LOC100808133 – Proteasome subunit beta, Glycine max

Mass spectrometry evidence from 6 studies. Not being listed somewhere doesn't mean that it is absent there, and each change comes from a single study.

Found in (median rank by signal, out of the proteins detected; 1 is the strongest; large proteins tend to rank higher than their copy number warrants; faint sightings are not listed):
seed | rank 390 of 3500 (1 study)
radicle | rank 560 of 3100 (1 study)
alternative protein food | rank 800 of 4300 (1 study)
miso (microbial community with Glycine max) | rank 660 of 1200 (1 study)
tofu | rank 840 of 1300 (1 study)
leaf | rank 1700 of 4500 (2 studies, 1100 to 2300)